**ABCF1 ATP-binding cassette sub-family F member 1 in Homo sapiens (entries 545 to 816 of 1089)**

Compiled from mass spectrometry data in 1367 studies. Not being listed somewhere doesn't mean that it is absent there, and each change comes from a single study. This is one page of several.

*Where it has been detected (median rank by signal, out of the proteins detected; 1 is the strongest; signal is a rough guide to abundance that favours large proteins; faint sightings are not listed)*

• neuroepithelial stem cells  #1200 of 3200 (1 study)
• iPSC-derived endothelial cells  #1700 of 6700 (1 study)
• Caki-1 cells  #1100 of 2800 (2 studies, 970 to 1200)
• SUIT-2 cells  #990 of 2300 (2 studies, 920 to 1100)
• coronary artery smooth muscle cells  #1200 of 3600 (2 studies, 1200 to 1300)
• SF188 cells  #1100 of 2800 (1 study)
• Caki-2 cells  #1200 of 3300 (1 study)
• pancreatic stroma  #1500 of 5300 (1 study)
• iPSC-derived cortical neurons  #1500 of 5500 (2 studies, 1500 to 1600)
• umbilical cord blood  #980 of 2200 (1 study)
• peripheral blood AML blasts  #1600 of 5500 (1 study)
• colorectal tumor  #1300 of 4000 (5 studies, 890 to 1900)
• THP-1 macrophages  #1500 of 4900 (7 studies, 1000 to 2400)
• bone marrow mesenchymal progenitor cells  #1200 of 3500 (1 study)
• colorectal adenoma  #1500 of 5200 (2 studies)
• skin organoid epidermis  #1800 of 7100 (1 study)
• Capan-2 cells  #1500 of 4900 (1 study)
• bone marrow mesenchymal stromal cells  #1500 of 4800 (2 studies, 1200 to 1700)
• saliva  #690 of 1000 (1 study)
• double-positive cells  #1600 of 5800 (1 study)
• prefrontal cortex  #2000 of 8500 (1 study)
• reticulocytes  #730 of 1200 (1 study)
• mature monocyte-derived dendritic cells (Homo sapiens with human herpesvirus 2)  #1300 of 3800 (1 study)
• skeletal muscle  #1200 of 3100 (8 studies, middle half 1000 to 1500)
• B cells  #1200 of 2900 (3 studies, 810 to 1600)
• liver microtissues  #780 of 1300 (1 study)
• brainstem organoids  #1200 of 3000 (1 study)
• ABC-1 cells  #1200 of 3300 (1 study)
• vertebra  #1600 of 5700 (1 study)
• skeletal muscle fibers  #1000 of 2200 (5 studies, 680 to 1700)
• HSB-2 cells  #1300 of 3300 (1 study)
• primary hepatocytes  #1600 of 5400 (2 studies, 1500 to 1700)
• coronary artery endothelial cells  #1400 of 3900 (4 studies, 980 to 1600)
• iPSC-derived macrophages  #1500 of 4500 (4 studies, 1300 to 1600)
• pelvis bone marrow  #1600 of 5500 (1 study)
• monocyte-derived mature dendritic cells  #1400 of 3900 (1 study)
• differentiated neural progenitor cells  #1700 of 5900 (1 study)
• bone marrow stromal stem cells  #1300 of 3700 (1 study)
• bone marrow leukemic blasts  #1000 of 2200 (1 study)
• 22Rv1 cells  #1600 of 5200 (7 studies, 420 to 2300)
• endometrial organoids  #720 of 1100 (1 study)
• NCI-H1650 cells  #1300 of 3300 (1 study)
• platelets  #1300 of 3500 (4 studies, 740 to 1500)
• CD8+ T cell clones  #1200 of 2800 (1 study)
• soleus muscle  #1500 of 4700 (2 studies, 1200 to 1900)
• HGEK-16 gingival keratinocytes (Homo sapiens with Aggregatibacter actinomycetemcomitans)  #1300 of 3300 (1 study)
• oral squamous cell carcinoma  #1500 of 4600 (1 study)
• HGEK-16 gingival keratinocytes (Homo sapiens with Aggregatibacter aphrophilus with Aggregatibacter actinomycetemcomitans)  #1300 of 3300 (1 study)
• articular chondrocytes  #1900 of 7200 (1 study)
• hematopoietic stem cells  #1300 of 3500 (1 study)
• internal thoracic artery endothelial cells  #1200 of 3000 (1 study)
• NCI-H23 cells  #1700 of 5400 (2 studies, 660 to 2700)
• cardiac microtissue  #1300 of 3300 (1 study)
• monocyte-derived mature dendritic cells (Homo sapiens with Human alphaherpesvirus 2)  #1400 of 3900 (1 study)
• brown adipocytes  #1300 of 3100 (1 study)
• mobilized peripheral blood CD34+ cells  #2100 of 8300 (1 study)
• synovial fibroblasts  #1500 of 4100 (2 studies, 1400 to 1500)
• cardiac organoids  #1700 of 5200 (2 studies, 1600 to 1700)
• HSMM-C3 cells  #1500 of 4100 (1 study)
• PL45 cells  #1100 of 2500 (1 study)
• urinary bladder  #1300 of 3100 (2 studies, 420 to 2100)
• HGEK-16 gingival keratinocytes (Homo sapiens with Aggregatibacter aphrophilus)  #1300 of 3300 (1 study)
• tear fluid  #1300 of 3100 (3 studies, 950 to 2000)
• adipocytes  #1400 of 3700 (2 studies, 1000 to 1800)
• cultured adipocytes  #1800 of 6000 (1 study)
• Mast97 cells  #2200 of 8700 (1 study)
• mature monocyte-derived dendritic cells (Homo sapiens with human herpesvirus 1)  #1400 of 3800 (1 study)
• imBMEP-A cells  #1400 of 3500 (1 study)
• decidua  #1000 of 1900 (1 study)
• leukemic stem/progenitor cells  #2100 of 7800 (1 study)
• HGEK-16 gingival keratinocytes  #1300 of 3100 (1 study)
• skin tumor  #1900 of 6500 (1 study)
• HMEC-1 cells  #1400 of 3300 (1 study)
• intrahepatic cholangiocarcinoma cell lines  #1200 of 2700 (1 study)
• head and neck squamous cell carcinoma tumor  #2300 of 9200 (1 study)
• Ishikawa cells  #1700 of 5400 (2 studies, 1300 to 2200)
• intestinal organoid monolayers (Homo sapiens with microbial community)  #1900 of 6300 (1 study)
• prostate tumor orthograft (Homo sapiens with Mus musculus)  #1300 of 3000 (1 study)
• HSC-6 cells  #1400 of 3200 (1 study)
• cardiac fibroblasts  #1400 of 3200 (2 studies, 960 to 1800)
• hTERT-BJ-5ta fibroblasts  #1200 of 2300 (1 study)
• mesangial cells  #2000 of 6800 (1 study)
• monocyte-derived mature dendritic cells (Homo sapiens with Human alphaherpesvirus 1)  #1500 of 3900 (1 study)
• pancreatic islets  #1700 of 4700 (3 studies, 1100 to 1900)
• kidney tubules  #1700 of 5000 (1 study)
• brain microvascular endothelial cells  #1700 of 4900 (5 studies, 1200 to 2300)
• HEK293A cells  #1600 of 4400 (1 study)
• epidermis of skin equivalent  #1500 of 3700 (1 study)
• choroid plexus organoids  #1900 of 6300 (1 study)
• WI-38 cells  #1200 of 2500 (1 study)
• monocytes  #1300 of 2900 (4 studies, 1200 to 1400)
• HCC1937 cells  #1600 of 4100 (1 study)
• NCI-H292 cells  #1100 of 2000 (1 study)
• colon  #1600 of 4300 (5 studies, 820 to 2200)
• monocytes (Homo sapiens with Zika virus)  #1300 of 2800 (1 study)
• BJ fibroblasts  #1200 of 2500 (1 study)
• adipose tissue mast cells  #1400 of 3000 (1 study)
• rectal cancer  #1600 of 4000 (1 study)
• kidney  #1700 of 4500 (3 studies, 1600 to 2200)
• SW48 cells  #1500 of 3400 (1 study)
• metastatic tumor  #1100 of 2100 (1 study)
• differentiated SH-SY5Y cells  #920 of 1300 (1 study)
• monocyte-derived macrophages  #1900 of 5700 (7 studies, 1200 to 2700)
• THP-1 cells (Homo sapiens with Mycobacterium marinum)  #1400 of 3100 (1 study)
• liver  #1700 of 4700 (20 studies, middle half 1500 to 2000)
• placental villi (Homo sapiens with Zika virus)  #1400 of 3200 (1 study)
• neurons  #1900 of 5800 (1 study)
• H1944 cells  #1300 of 2700 (1 study)
• germinal vesicle oocytes  #2000 of 6000 (1 study)
• colon mucosa  #1600 of 3700 (4 studies, 1400 to 1900)
• LN-229 cells  #1100 of 2000 (2 studies, 520 to 1800)
• interventricular septum  #1900 of 5400 (1 study)
• ileum  #1500 of 3500 (1 study)
• kidney organoids  #1600 of 3800 (2 studies, 1400 to 1800)
• pancreatic tumor epithelium  #1500 of 3200 (1 study)
• Huh-7 Lunet cells  #1400 of 2700 (1 study)
• LGG275 astrocytoma cells  #1900 of 5300 (1 study)
• myotubes  #1300 of 2500 (3 studies, 960 to 1600)
• podocytes  #1400 of 2900 (1 study)
• placental villi  #1500 of 3200 (1 study)
• sonicate fluid  #1400 of 2700 (1 study)
• skin mast cells  #1400 of 2900 (1 study)
• 786-O cells  #1200 of 1900 (2 studies, 1100 to 1200)
• adipose-derived stem cells  #1500 of 3100 (1 study)
• subcutaneous adipose tissue  #1800 of 4800 (2 studies, 1500 to 2200)
• circulating osteoprogenitor cells  #1400 of 2900 (1 study)
• amnion  #1200 of 2100 (1 study)
• IMR-90 cells  #2300 of 7500 (1 study)
• SCC-25 cells  #1600 of 3300 (1 study)
• microglia  #2300 of 7200 (1 study)
• skull bone marrow  #1800 of 4300 (1 study)
• patient-derived glioblastoma cells  #1800 of 4100 (1 study)
• jejunal enteroids  #2300 of 6700 (1 study)
• left atrium  #2000 of 5300 (1 study)
• induced hepatocytes  #2100 of 5900 (1 study)
• HPAF-II cells  #1900 of 4900 (1 study)
• myocardium  #2100 of 6000 (1 study)
• heart left ventricle  #1800 of 4300 (4 studies, 1000 to 2200)
• glioblastoma tumor  #1600 of 3100 (1 study)
• Huh7 xenograft tumor (Homo sapiens with Mus musculus)  #1900 of 4400 (1 study)
• myospheres  #1400 of 2500 (1 study)
• heart  #1700 of 3500 (2 studies, 1100 to 2200)
• RH36 cells  #1800 of 4300 (1 study)
• left ventricle  #2000 of 5000 (5 studies, 1300 to 2600)
• ventricular zone  #1400 of 2600 (1 study)
• type 1 skeletal muscle fibers  #1200 of 1900 (1 study)
• oral squamous cell carcinoma tissue  #1200 of 1700 (1 study)
• stem cell-derived islets  #1900 of 4700 (1 study)
• dentate gyrus  #2000 of 4900 (1 study)
• H1975 cells  #1600 of 3000 (1 study)
• 3D bone model  #1700 of 3300 (1 study)
• H1792 cells  #1600 of 2900 (1 study)
• endometrium  #1800 of 4000 (1 study)
• CFPAC-1 cells  #1400 of 2200 (2 studies, 1300 to 1400)
• cytotrophoblast progenitor cells  #1600 of 2900 (1 study)
• monocyte-derived dendritic cells  #1400 of 2100 (1 study)
• N/TERT-1 keratinocytes  #2400 of 6900 (1 study)
• hepatocytes  #1900 of 4300 (6 studies, 1500 to 2400)
• honeycomb cyst airway  #1800 of 3500 (1 study)
• skull  #1900 of 4200 (2 studies, 1800 to 2000)
• colon submucosa/wall  #1600 of 3000 (1 study)
• nasal epithelium ALI culture (Homo sapiens with Severe acute respiratory syndrome coronavirus 2)  #1900 of 4300 (1 study)
• 2-cell embryo  #2300 of 6100 (1 study)
• iris  #1600 of 2800 (1 study)
• nasal epithelium ALI culture  #2000 of 4300 (1 study)
• HepaRG cells  #1400 of 2200 (3 studies, 1400 to 1500)
• blood neutrophils  #1900 of 4000 (7 studies, 940 to 2400)
• appendix  #1400 of 2000 (1 study)
• right atrium  #2200 of 5200 (2 studies, 2100 to 2200)
• fibroblastic foci  #1600 of 2700 (1 study)
• jejunal enterocytes  #2400 of 6200 (1 study)
• ReN-derived astrocytes  #1500 of 2300 (1 study)
• craniopharyngioma  #1800 of 3600 (1 study)
• right ventricle myocardium  #1600 of 2600 (1 study)
• pancreatic β-like cell spheroids  #1500 of 2400 (1 study)
• mature monocyte-derived dendritic cells  #1900 of 3800 (1 study)
• thyroid gland  #2000 of 4100 (2 studies, 1600 to 2300)
• OE19 cells  #1800 of 3200 (1 study)
• intestine  #1400 of 2200 (1 study)
• olfactory mucosa  #1800 of 3300 (1 study)
• brain  #2200 of 5100 (3 studies, 1400 to 2300)
• neutrophils  #1800 of 3200 (3 studies, 1400 to 2000)
• differentiated neurons  #1800 of 3200 (1 study)
• aortic smooth muscle cells  #2300 of 5300 (1 study)
• HCT-15 cells  #2400 of 5900 (2 studies, 910 to 4000)
• articular cartilage  #2000 of 3800 (2 studies, 210 to 3700)
• paraganglioma  #1900 of 3500 (1 study)
• HK-2 cells  #2200 of 4600 (2 studies, 2100 to 2300)
• hepatocyte spheroids  #1900 of 3400 (2 studies, 1600 to 2100)
• teratoma  #1900 of 3400 (1 study)
• frontal lobe  #1800 of 3000 (1 study)
• gingival crevicular fluid (Homo sapiens with microbial community)  #1600 of 2500 (1 study)
• CuFi-5 cells  #2000 of 3700 (1 study)
• CD4+ CAR-T cells  #2400 of 5100 (1 study)
• tumor interstitial fluid  #1600 of 2200 (1 study)
• perirhinal cortex  #2300 of 4900 (1 study)
• muscle-tendon tissue  #1800 of 3000 (1 study)
• skin  #2000 of 3400 (9 studies, middle half 1400 to 2100)
• esophageal epithelium  #1700 of 2500 (1 study)
• temporal cortex  #2300 of 4800 (2 studies, 2100 to 2600)
• tumor-associated macrophages  #2300 of 4700 (2 studies, 1400 to 3200)
• entorhinal cortex  #2400 of 4800 (1 study)
• RT-112 cells  #1700 of 2600 (1 study)
• thoracic aorta  #2800 of 6800 (1 study)
• alveolar type 2 epithelial cells  #1700 of 2600 (1 study)
• epithelial cells  #1800 of 2900 (1 study)
• jejunal mucosa  #2800 of 6400 (1 study)
• iPSC-derived dopaminergic neurons  #3300 of 8800 (1 study)
• pancreatic ductal adenocarcinoma xenograft (Homo sapiens with Mus musculus)  #1900 of 2800 (1 study)
• melanoma tumor  #1900 of 2700 (1 study)
• femoral artery  #2200 of 3600 (1 study)
• hippocampus  #2600 of 5300 (1 study)
• hippocampal graft (Homo sapiens with Mus musculus)  #3100 of 7600 (1 study)
• white matter  #3000 of 6900 (1 study)
• medulla oblongata  #1900 of 2900 (1 study)
• cerebral cortex  #2700 of 5500 (4 studies, 2000 to 4200)
• parietal cortex  #2200 of 3700 (1 study)
• HFF cells infected with parasites (Toxoplasma gondii with Homo sapiens)  #2400 of 4000 (1 study)
• CA1 region of hippocampus  #2700 of 5300 (1 study)
• Purkinje cells  #2200 of 3400 (1 study)
• kidney cortex  #2300 of 3600 (2 studies, 380 to 4200)
• iPSC-derived midbrain dopaminergic neurons  #3200 of 6800 (2 studies, 2500 to 3900)
• olfactory bulb  #2200 of 3300 (1 study)
• anterior lens capsule  #2900 of 5500 (1 study)
• premotor cortex  #2400 of 3700 (1 study)
• hepatic progenitor cells  #2300 of 3400 (1 study)
• bile duct  #2700 of 4600 (1 study)
• substantia nigra  #2900 of 5000 (2 studies, 2700 to 3000)
• cerebellum  #2500 of 3800 (2 studies, 2400 to 2700)
• occipital cortex  #2600 of 3800 (1 study)
• brainstem  #2600 of 4000 (1 study)
• right atrial appendage  #2700 of 3900 (1 study)
• frontal cortex  #3100 of 5300 (2 studies, 2400 to 3900)
• nasal mucosa  #2800 of 4000 (1 study)
• T-ALL cells  #4500 of 7500 (1 study)

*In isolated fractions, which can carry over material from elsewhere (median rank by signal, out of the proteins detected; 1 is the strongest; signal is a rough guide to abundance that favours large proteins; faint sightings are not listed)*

• Huh7 cells, cytoplasm  #110 of 5700 (1 study)
• LAPC-4 cells, extracellular vesicles  #240 of 5600 (1 study)
• U2OS cells, mitochondria  #170 of 2100 (1 study)
• K562 cells, NP-40-soluble fraction  #280 of 5400 (1 study)
• SW1353 cells, ribosomes  #86 of 360 (1 study)
• REH cells, nucleus  #180 of 1400 (1 study)
• virions (Zaire ebolavirus with Homo sapiens)  #330 of 3300 (1 study)
• HEK293 cells, chromatin  #380 of 4500 (1 study)
• HEK293F cells, sucrose cushion pellet  #260 of 2000 (1 study)
• fibroblasts, organelles  #480 of 6700 (1 study)
• fibroblasts, cytosol  #460 of 6100 (1 study)
• Jurkat cells, nucleus  #260 of 1900 (1 study)
• fibroblasts, cytosol (Homo sapiens with Murine respirovirus)  #470 of 5900 (1 study)
• lung cancer cell lines, culture medium  #390 of 4100 (1 study)
• fibroblasts, organelles (Homo sapiens with Murine respirovirus)  #520 of 6700 (1 study)
• MOLM-14 cells, extracellular vesicles  #340 of 2800 (1 study)
• THP-1 cells, culture medium  #320 of 2000 (1 study)
• SK-OV-3 cells, extracellular vesicles  #250 of 1200 (1 study)
• colorectal cancer cell lines, culture medium  #490 of 4100 (1 study)
• H1299 cells, nuclear inclusions  #450 of 3300 (1 study)
• K562 cells, lysosomes  #510 of 3700 (1 study)
• engineered vascular tissue, ECM-enriched extract (guanidine)  #740 of 7800 (1 study)
• U2OS cells, SDS-insoluble fraction  #270 of 1000 (1 study)
• MDA-MB-231 cells, nucleus  #580 of 4600 (1 study)
• KG-1a cells, SMA-resistant membranes  #440 of 2700 (1 study)
• Huh7 cells, nucleus  #570 of 4200 (1 study)
• K562 cells, lysosomal insoluble fraction  #530 of 3600 (1 study)
• HEK293 cells, cytosol  #520 of 3500 (1 study)
• HAP1 cells, nucleus  #430 of 2400 (1 study)
• cancer-associated fibroblasts, culture medium  #570 of 4100 (1 study)
• KBM-7 cells, chromatin  #510 of 3200 (1 study)
• pancreatic cancer cell lines, culture medium  #580 of 4100 (1 study)
• K562 cells, extracellular vesicles  #390 of 1700 (2 studies, 300 to 480)
• AC16 cells, extracellular vesicles  #440 of 2000 (1 study)
• HEK293 cells, Sarkosyl-soluble fraction  #570 of 3300 (1 study)
• primary NK cells, extracellular vesicles  #410 of 1700 (1 study)
• BEAS-2B cells, nucleus  #600 of 3600 (1 study)